## Proteins in an organelle-enriched fraction of human retinal pigment epithelium from donors without AMD [1-206 of 4135]

Retinal pigment epithelium (RPE) was collected from eye-bank donor eyes graded as free of age-related macular degeneration on the Minnesota Grading System. RPE cells were homogenised, and the organelle fraction was prepared as the pellet after a 12,000 × g spin of a low-speed supernatant. This fraction is enriched in mitochondria but also carries endoplasmic reticulum, lysosomes, peroxisomes and membranes. The RPE recycles visual pigment chromophore for photoreceptors and phagocytoses their shed outer segments.

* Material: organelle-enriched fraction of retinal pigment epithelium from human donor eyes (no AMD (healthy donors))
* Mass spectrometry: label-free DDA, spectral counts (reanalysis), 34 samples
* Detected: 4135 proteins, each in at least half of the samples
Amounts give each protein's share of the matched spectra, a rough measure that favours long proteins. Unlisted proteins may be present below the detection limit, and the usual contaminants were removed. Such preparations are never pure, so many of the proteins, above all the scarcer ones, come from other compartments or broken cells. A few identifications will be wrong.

RPE65 (Retinoid isomerohydrolase): 0.92%, usual location: cytoplasm and cell membrane; LRP1 (Prolow-density lipoprotein receptor-related protein 1): 0.51%, usual location: cell membrane and membrane; SPTAN1 (Spectrin alpha chain, non-erythrocytic 1): 0.44%, usual location: cytoplasm and cytoskeleton; ACTB (Actin, cytoplasmic 1): 0.38%, usual location: cytoplasm and cytoskeleton; CANX (Calnexin): 0.36%, usual location: endoplasmic reticulum and mitochondrion; ITGAV (Integrin alpha-V): 0.32%, usual location: cell membrane and cell junction; LRP2 (Low-density lipoprotein receptor-related protein 2): 0.32%, usual location: apical cell membrane and endosome lumen; HSP90B1 (Endoplasmin): 0.31%, usual location: endoplasmic reticulum and sarcoplasmic reticulum lumen; DYNC1H1 (Cytoplasmic dynein 1 heavy chain 1): 0.3%, usual location: cytoplasm and cytoskeleton; KTN1 (Kinectin): 0.3%, usual location: endoplasmic reticulum; ATP5F1B (ATP synthase F(1) complex subunit beta, mitochondrial): 0.3%, usual location: mitochondrion; HSPA5 (Endoplasmic reticulum chaperone BiP): 0.3%, usual location: endoplasmic reticulum and melanosome; CTSD (Cathepsin D): 0.3%, usual location: lysosome and melanosome; PLEC (Plectin): 0.29%, usual location: cytoplasm and cytoskeleton; ATP1A1 (Sodium/potassium-transporting ATPase subunit alpha-1): 0.28%, usual location: cell membrane and basolateral cell membrane; CLTC (Clathrin heavy chain 1): 0.28%, usual location: cytoplasmic vesicle membrane and membrane; ITPR1 (Inositol 1,4,5-trisphosphate-gated calcium channel ITPR1): 0.27%, usual location: endoplasmic reticulum and cytoplasmic vesicle.
SPTBN1 (Spectrin beta chain, non-erythrocytic 1): 0.26%, usual location: cytoplasm and cytoskeleton; SPTBN2 (Spectrin beta chain, non-erythrocytic 2): 0.26%, usual location: cytoplasm and cytoskeleton; EHHADH (Peroxisomal bifunctional enzyme): 0.25%, usual location: peroxisome; PDIA3 (Protein disulfide-isomerase A3): 0.25%, usual location: endoplasmic reticulum and melanosome; RGR (RPE-retinal G protein-coupled receptor): 0.25%, usual location: membrane; MYH14 (Myosin-14): 0.25%; TUBB (Tubulin beta chain): 0.24%, usual location: cytoplasm and cytoskeleton; ATP5F1A (ATP synthase F(1) complex subunit alpha, mitochondrial): 0.24%, usual location: mitochondrion and cell membrane; GANAB (Neutral alpha-glucosidase AB): 0.24%, usual location: endoplasmic reticulum and Golgi; HADHA (Trifunctional enzyme subunit alpha, mitochondrial): 0.23%, usual location: mitochondrion; EZR (Ezrin): 0.23%, usual location: apical cell membrane and cell projection; CALR (Calreticulin): 0.22%, usual location: endoplasmic reticulum and cytoplasm; HSD17B4 (Peroxisomal multifunctional enzyme type 2): 0.22%, usual location: peroxisome; OGDH (2-oxoglutarate dehydrogenase complex component E1): 0.21%, usual location: mitochondrion and nucleus; P4HB (Protein disulfide-isomerase): 0.21%, usual location: endoplasmic reticulum and melanosome; RDH5 (Retinol dehydrogenase 5): 0.21%, usual location: endoplasmic reticulum; UGGT1 (UDP-glucose:glycoprotein glucosyltransferase 1): 0.2%, usual location: endoplasmic reticulum.
IQGAP2 (Ras GTPase-activating-like protein IQGAP2): 0.2%; MYO7A (Unconventional myosin-VIIa): 0.2%, usual location: cytoplasm and cell cortex; ABCA4 (Retinal-specific phospholipid-transporting ATPase ABCA4): 0.19%, usual location: membrane and endoplasmic reticulum; CLIC6 (Chloride intracellular channel protein 6): 0.19%, usual location: cytoplasm and cell membrane; MYH9 (Myosin-9): 0.19%, usual location: cytoplasm and cytoskeleton; IMMT (MICOS complex subunit MIC60): 0.19%, usual location: mitochondrion; RPN1 (Dolichyl-diphosphooligosaccharide--protein glycosyltransferase subunit 1): 0.19%, usual location: endoplasmic reticulum and melanosome; ACADVL (Very long-chain specific acyl-CoA dehydrogenase, mitochondrial): 0.19%, usual location: mitochondrion; BSG (Basigin): 0.18%, usual location: melanosome and cell membrane; ACO2 (Aconitate hydratase, mitochondrial): 0.18%, usual location: mitochondrion; RBP3 (Retinol-binding protein 3): 0.18%, usual location: secreted and extracellular space; FASN (Fatty acid synthase): 0.18%, usual location: cytoplasm and melanosome; TUBA1C (Tubulin alpha-1C chain): 0.17%, usual location: cytoplasm and cytoskeleton; ACTN4 (Alpha-actinin-4): 0.17%, usual location: nucleus and cytoplasm; ANXA6 (Annexin A6): 0.17%, usual location: cytoplasm and melanosome; INPP5K (Inositol polyphosphate 5-phosphatase K): 0.17%, usual location: endoplasmic reticulum and cytoplasm; ILVBL (2-hydroxyacyl-CoA lyase 2): 0.17%, usual location: endoplasmic reticulum.
UTRN (Utrophin): 0.17%, usual location: postsynaptic cell membrane and cytoplasm; RLBP1 (Retinaldehyde-binding protein 1): 0.17%, usual location: cytoplasm; HSPD1 (60 kDa heat shock protein, mitochondrial): 0.17%, usual location: mitochondrion; ATP2A2 (Sarcoplasmic/endoplasmic reticulum calcium ATPase 2): 0.16%, usual location: endoplasmic reticulum and sarcoplasmic reticulum membrane; PRKDC (DNA-dependent protein kinase catalytic subunit): 0.16%, usual location: nucleus and nucleolus; CTNNA1 (Catenin alpha-1): 0.16%, usual location: cytoplasm and cytoskeleton; CALU (Calumenin): 0.16%, usual location: endoplasmic reticulum and Golgi; HYOU1 (Hypoxia up-regulated protein 1): 0.16%, usual location: endoplasmic reticulum; SLC25A13 (Electrogenic aspartate/glutamate antiporter SLC25A13, mitochondrial): 0.16%, usual location: mitochondrion; PTPN13 (Tyrosine-protein phosphatase non-receptor type 13): 0.16%, usual location: cytoplasm and cytoskeleton; ACSL5 (Long-chain-fatty-acid--CoA ligase 5): 0.16%, usual location: mitochondrion and endoplasmic reticulum; ABCA2 (ATP-binding cassette sub-family A member 2): 0.16%, usual location: endosome membrane and lysosome; KRT8 (Keratin, type II cytoskeletal 8): 0.16%, usual location: cytoplasm and nucleus; EPHX1 (Epoxide hydrolase 1): 0.16%, usual location: microsome membrane and endoplasmic reticulum; MYRIP (Rab effector MyRIP): 0.16%, usual location: cytoplasm and perinuclear region; PDIA4 (Protein disulfide-isomerase A4): 0.16%, usual location: endoplasmic reticulum and melanosome; VDAC1 (Non-selective voltage-gated ion channel VDAC1): 0.16%, usual location: mitochondrion and cell membrane.
NDUFS1 (NADH-ubiquinone oxidoreductase 75 kDa subunit, mitochondrial): 0.16%, usual location: mitochondrion; PCYOX1 (Prenylcysteine oxidase 1): 0.16%, usual location: lysosome; LRPPRC (Leucine-rich PPR motif-containing protein, mitochondrial): 0.16%, usual location: mitochondrion and nucleus; HSPA9 (Stress-70 protein, mitochondrial): 0.15%, usual location: mitochondrion and nucleus; EPRS1 (Bifunctional glutamate/proline--tRNA ligase): 0.15%, usual location: cytoplasm and cytosol; NOMO2 (BOS complex subunit NOMO2): 0.15%, usual location: endoplasmic reticulum; PC (Pyruvate carboxylase, mitochondrial): 0.15%, usual location: mitochondrion; PI4KA (Phosphatidylinositol 4-kinase alpha): 0.15%, usual location: cytoplasm and cell membrane; HSPA8 (Heat shock cognate 71 kDa protein): 0.15%, usual location: cytoplasm and melanosome; SLC3A2 (Amino acid transporter heavy chain SLC3A2): 0.15%, usual location: apical cell membrane and cell membrane; HSP90AA1 (Heat shock protein HSP 90-alpha): 0.15%, usual location: nucleus and cytoplasm; PKM (Pyruvate kinase PKM): 0.14%, usual location: cytoplasm and nucleus; PRKCSH (Glucosidase 2 subunit beta): 0.14%, usual location: endoplasmic reticulum; HADHB (Trifunctional enzyme subunit beta, mitochondrial): 0.14%, usual location: mitochondrion and endoplasmic reticulum; VCP (Transitional endoplasmic reticulum ATPase): 0.14%, usual location: cytoplasm and cytosol; CAT (Catalase): 0.14%, usual location: peroxisome; GLUD1 (Glutamate dehydrogenase 1, mitochondrial): 0.14%, usual location: mitochondrion and endoplasmic reticulum.
LMAN1 (Protein ERGIC-53): 0.14%, usual location: endoplasmic reticulum and Golgi; AIFM1 (Apoptosis-inducing factor 1, mitochondrial): 0.14%, usual location: mitochondrion and cytoplasm; ALDH6A1 (Methylmalonate-semialdehyde/malonate-semialdehyde dehydrogenase [acylating], mitochondrial): 0.14%, usual location: mitochondrion; GOT2 (Aspartate aminotransferase, mitochondrial): 0.14%, usual location: mitochondrion and cell membrane; EMC1 (ER membrane protein complex subunit 1): 0.14%, usual location: endoplasmic reticulum; TUFM (Elongation factor Tu, mitochondrial): 0.13%, usual location: mitochondrion; MYO6 (Unconventional myosin-VI): 0.13%, usual location: Golgi and nucleus; SLC27A2 (Long-chain fatty acid transport protein 2): 0.13%, usual location: endoplasmic reticulum and peroxisome; PLXNB2 (Plexin-B2): 0.13%, usual location: cell membrane; SLC25A5 (ADP/ATP translocase 2): 0.13%, usual location: mitochondrion and membrane; ABCD3 (ATP-binding cassette sub-family D member 3): 0.13%, usual location: peroxisome; ACSL1 (Long-chain-fatty-acid--CoA ligase 1): 0.13%, usual location: mitochondrion and peroxisome; RDH10 (Retinol dehydrogenase 10): 0.13%, usual location: microsome membrane and endoplasmic reticulum; VPS13C (Intermembrane lipid transfer protein VPS13C): 0.13%, usual location: mitochondrion and lipid droplet; PRXL2A (Peroxiredoxin-like 2A): 0.13%, usual location: cytoplasm and secreted; ATP13A1 (Endoplasmic reticulum transmembrane helix translocase): 0.13%, usual location: endoplasmic reticulum; MACF1 (Microtubule-actin cross-linking factor 1, isoforms 1/2/3/4/5): 0.13%, usual location: cytoplasm and cytoskeleton.
VWA8 (von Willebrand factor A domain-containing protein 8): 0.13%, usual location: mitochondrion and peroxisome; BASP1 (Brain acid soluble protein 1): 0.13%, usual location: cell membrane and cell projection; RPN2 (Dolichyl-diphosphooligosaccharide--protein glycosyltransferase subunit 2): 0.13%, usual location: endoplasmic reticulum; IGF2R (Cation-independent mannose-6-phosphate receptor): 0.13%, usual location: Golgi and endosome membrane; NNT (NAD(P) transhydrogenase, mitochondrial): 0.13%, usual location: mitochondrion; ATP6V1A (V-type proton ATPase catalytic subunit A): 0.13%, usual location: cytoplasm and cytosol; CPT2 (Carnitine O-palmitoyltransferase 2, mitochondrial): 0.13%, usual location: mitochondrion; ACSL6 (Long-chain-fatty-acid--CoA ligase 6): 0.12%, usual location: mitochondrion and peroxisome; MYH11 (Myosin-11): 0.12%, usual location: melanosome; EEF1A1 (Elongation factor 1-alpha 1): 0.12%, usual location: cytoplasm and nucleus; ITGA6 (Integrin alpha-6): 0.12%, usual location: cell membrane; ITGB8 (Integrin beta-8): 0.12%, usual location: cell membrane; CKAP4 (Cytoskeleton-associated protein 4): 0.12%, usual location: endoplasmic reticulum and cell membrane; GAPDH (Glyceraldehyde-3-phosphate dehydrogenase): 0.12%, usual location: cytoplasm and cytosol; SDHA (Succinate dehydrogenase [ubiquinone] flavoprotein subunit, mitochondrial): 0.12%, usual location: mitochondrion; KRT18 (Keratin, type I cytoskeletal 18): 0.12%, usual location: nucleus and cytoplasm; TEX2 (Testis-expressed protein 2): 0.12%, usual location: endoplasmic reticulum and nucleus.
ERLIN2 (Erlin-2): 0.12%, usual location: endoplasmic reticulum; ERO1A (ERO1-like protein alpha): 0.12%, usual location: endoplasmic reticulum and Golgi; PBXIP1 (Pre-B-cell leukemia transcription factor-interacting protein 1): 0.12%, usual location: cytoplasm and cytoskeleton; GSN (Gelsolin): 0.12%, usual location: cytoplasm and cytoskeleton; MAN2A1 (Alpha-mannosidase 2): 0.12%, usual location: Golgi; SACM1L (Phosphatidylinositol-3-phosphatase SAC1): 0.11%, usual location: endoplasmic reticulum and Golgi; UQCRC1 (Cytochrome b-c1 complex subunit 1, mitochondrial): 0.11%, usual location: mitochondrion; SND1 (Staphylococcal nuclease domain-containing protein 1): 0.11%, usual location: cytoplasm and nucleus; BEST1 (Bestrophin-1): 0.11%, usual location: cell membrane and basolateral cell membrane; ACAT1 (Acetyl-CoA acetyltransferase, mitochondrial): 0.11%, usual location: mitochondrion; ARHGAP1 (Rho GTPase-activating protein 1): 0.11%, usual location: cytoplasm; HSD17B12 (Very-long-chain 3-oxoacyl-CoA reductase): 0.11%, usual location: endoplasmic reticulum; LSS (Lanosterol synthase): 0.11%, usual location: endoplasmic reticulum; SCP2 (Sterol carrier protein 2): 0.11%, usual location: peroxisome and cytoplasm; OPA1 (Dynamin-like GTPase OPA1, mitochondrial): 0.11%, usual location: mitochondrion; ATP6V0A1 (V-type proton ATPase 116 kDa subunit a 1): 0.11%, usual location: cytoplasmic vesicle and clathrin-coated vesicle membrane; CTNNB1 (Catenin beta-1): 0.11%, usual location: cytoplasm and nucleus.
RDH11 (Retinol dehydrogenase 11): 0.11%, usual location: endoplasmic reticulum; SLC25A11 (Mitochondrial 2-oxoglutarate/malate carrier protein): 0.11%, usual location: mitochondrion; HBB (Hemoglobin subunit beta): 0.11%; PI4K2A (Phosphatidylinositol 4-kinase type 2-alpha): 0.11%, usual location: Golgi and membrane raft; HK1 (Hexokinase-1): 0.11%, usual location: mitochondrion and cytoplasm; NDUFV1 (NADH dehydrogenase [ubiquinone] flavoprotein 1, mitochondrial): 0.11%, usual location: mitochondrion; CTNND1 (Catenin delta-1): 0.11%, usual location: cell junction and adherens junction; MIA3 (Transport and Golgi organization protein 1 homolog): 0.11%, usual location: endoplasmic reticulum; CYB5R3 (NADH-cytochrome b5 reductase 3): 0.11%, usual location: endoplasmic reticulum and mitochondrion; ATP1A3 (Sodium/potassium-transporting ATPase subunit alpha-3): 0.11%, usual location: cell membrane; RAB7A (Ras-related protein Rab-7a): 0.11%, usual location: cytoplasmic vesicle and phagosome membrane; PDIA6 (Protein disulfide-isomerase A6): 0.11%, usual location: endoplasmic reticulum and cell membrane; UQCRC2 (Cytochrome b-c1 complex subunit 2, mitochondrial): 0.11%, usual location: mitochondrion; DNAJC3 (DnaJ homolog subfamily C member 3): 0.11%, usual location: endoplasmic reticulum; IQGAP1 (Ras GTPase-activating-like protein IQGAP1): 0.11%, usual location: cell membrane and nucleus; GLG1 (Golgi apparatus protein 1): 0.11%, usual location: Golgi and cytoplasm; PSAP (Prosaposin): 0.1%, usual location: lysosome and secreted.
HSDL2 (Hydroxysteroid dehydrogenase-like protein 2): 0.1%, usual location: peroxisome and mitochondrion; MYH10 (Myosin-10): 0.1%, usual location: cell projection and lamellipodium; COPA (Coatomer subunit alpha): 0.1%, usual location: cytoplasm and Golgi; PNPLA6 (Patatin-like phospholipase domain-containing protein 6): 0.1%, usual location: endoplasmic reticulum; FLNB (Filamin-B): 0.1%, usual location: cytoplasm and cell cortex; SLC25A4 (ADP/ATP translocase 1): 0.1%, usual location: mitochondrion and membrane; STIM1 (Stromal interaction molecule 1): 0.1%, usual location: cell membrane and endoplasmic reticulum; SNTB1 (Beta-1-syntrophin): 0.1%, usual location: cell membrane and sarcolemma; DHRS3 (Short-chain dehydrogenase/reductase 3): 0.1%, usual location: membrane; SLC2A1 (Solute carrier family 2, facilitated glucose transporter member 1): 0.1%, usual location: cell membrane and melanosome; ACOX1 (Peroxisomal acyl-coenzyme A oxidase 1): 0.1%, usual location: peroxisome; SERPINH1 (Serpin H1): 0.1%, usual location: endoplasmic reticulum; IDH2 (Isocitrate dehydrogenase [NADP], mitochondrial): 0.1%, usual location: mitochondrion; CPT1A (Carnitine O-palmitoyltransferase 1, liver isoform): 0.1%, usual location: mitochondrion; ASAH1 (Acid ceramidase): 0.099%, usual location: lysosome and secreted; MPDZ (Multiple PDZ domain protein): 0.099%, usual location: cell membrane and apical cell membrane; ATL3 (Atlastin-3): 0.099%, usual location: endoplasmic reticulum.
MOGS (Mannosyl-oligosaccharide glucosidase): 0.099%, usual location: endoplasmic reticulum; EEF2 (Elongation factor 2): 0.098%, usual location: cytoplasm and nucleus; NBAS (NBAS subunit of NRZ tethering complex): 0.098%, usual location: cytoplasm and endoplasmic reticulum; RCN1 (Reticulocalbin-1): 0.097%, usual location: endoplasmic reticulum; NSF (Vesicle-fusing ATPase): 0.097%, usual location: cytoplasm; LRPAP1 (Alpha-2-macroglobulin receptor-associated protein): 0.097%, usual location: rough endoplasmic reticulum lumen and endoplasmic reticulum; IARS2 (Isoleucine--tRNA ligase, mitochondrial): 0.097%, usual location: mitochondrion; ATP6V1B2 (V-type proton ATPase subunit B, brain isoform): 0.097%, usual location: apical cell membrane and melanosome; ALDH4A1 (Delta-1-pyrroline-5-carboxylate dehydrogenase, mitochondrial): 0.097%, usual location: mitochondrion; ACAA1 (3-ketoacyl-CoA thiolase, peroxisomal): 0.096%, usual location: peroxisome; RBP1 (Retinol-binding protein 1): 0.096%, usual location: cytoplasm and lipid droplet; NHERF1 (Na(+)/H(+) exchange regulatory cofactor NHE-RF1): 0.096%, usual location: cytoplasm and apical cell membrane; HMGCS2 (Hydroxymethylglutaryl-CoA synthase, mitochondrial): 0.096%, usual location: mitochondrion; H6PD (GDH/6PGL endoplasmic bifunctional protein): 0.094%, usual location: endoplasmic reticulum; ASPH (Aspartyl/asparaginyl beta-hydroxylase): 0.094%, usual location: endoplasmic reticulum and sarcoplasmic reticulum membrane; NDUFS2 (NADH dehydrogenase [ubiquinone] iron-sulfur protein 2, mitochondrial): 0.094%, usual location: mitochondrion; HACD3 (Very-long-chain (3R)-3-hydroxyacyl-CoA dehydratase 3): 0.092%, usual location: endoplasmic reticulum.
SLC12A2 (Solute carrier family 12 member 2): 0.092%, usual location: basolateral cell membrane; ALDH7A1 (Alpha-aminoadipic semialdehyde dehydrogenase): 0.092%, usual location: cytoplasm and cytosol; SLC27A1 (Long-chain fatty acid transport protein 1): 0.091%, usual location: cell membrane and endomembrane system; ENPP2 (Autotaxin): 0.091%, usual location: secreted; NOTCH2 (Neurogenic locus notch homolog protein 2): 0.091%, usual location: cell membrane and nucleus; ACAA2 (3-ketoacyl-CoA thiolase, mitochondrial): 0.09%, usual location: mitochondrion; AP2B1 (AP-2 complex subunit beta): 0.09%, usual location: cell membrane and membrane; CRYAB (Alpha-crystallin B chain): 0.09%, usual location: cytoplasm and nucleus; RRBP1 (Ribosome-binding protein 1): 0.089%, usual location: endoplasmic reticulum; QARS1 (Glutamine--tRNA ligase): 0.089%, usual location: cytoplasm and cytosol; EFR3B (Protein EFR3 homolog B): 0.089%, usual location: cell membrane and cytoplasm; PRDX1 (Peroxiredoxin-1): 0.089%, usual location: cytoplasm and melanosome; ALDOA (Fructose-bisphosphate aldolase A): 0.089%, usual location: cytoplasm and myofibril; SORL1 (Sortilin-related receptor): 0.089%, usual location: Golgi and endosome membrane; TYRP1 (5,6-dihydroxyindole-2-carboxylic acid oxidase): 0.088%, usual location: melanosome membrane; ANO10 (Anoctamin-10): 0.088%, usual location: cell membrane; VIM (Vimentin): 0.088%, usual location: cytoplasm and cytoskeleton.
ALDH3A2 (Aldehyde dehydrogenase family 3 member A2): 0.088%, usual location: microsome membrane and endoplasmic reticulum; ALDH2 (Aldehyde dehydrogenase, mitochondrial): 0.087%, usual location: mitochondrion.

RPE-specific visual-cycle proteins lead or sit near the top: retinoid isomerohydrolase RPE65, the retinal G protein-coupled receptor RGR and retinol dehydrogenase 5. Alongside them are ER chaperones (endoplasmin, BiP, calnexin), mitochondrial ATP synthase subunits and peroxisomal β-oxidation enzymes, as expected for a crude organelle pellet rather than pure mitochondria. ABCA4, CDHR1 and interphotoreceptor retinoid-binding protein (RBP3) are photoreceptor or interphotoreceptor-matrix proteins, probably carried over from adherent outer segments and matrix. Counts of identified spectra favour large proteins such as LRP1, spectrins and dynein heavy chain.